Title: Isovitexin

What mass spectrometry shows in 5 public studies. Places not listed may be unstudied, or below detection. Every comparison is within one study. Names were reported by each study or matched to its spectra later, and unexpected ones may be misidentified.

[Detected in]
cecal contents (Mus musculus) [1 study]
cecal contents (Mus musculus with Eggerthella lenta) [1 study]
large intestine contents (Mus musculus) [1 study]
large intestine contents (Mus musculus with Eggerthella lenta) [1 study]
small intestine contents (Mus musculus) [1 study]
small intestine contents (Mus musculus with Eggerthella lenta) [1 study]
flag leaf (Oryza sativa) [1 study]
leaf (Oryza sativa) [1 study]
fruit (Phoenix dactylifera) [1 study]
feces (microbial community with Homo sapiens) [1 study]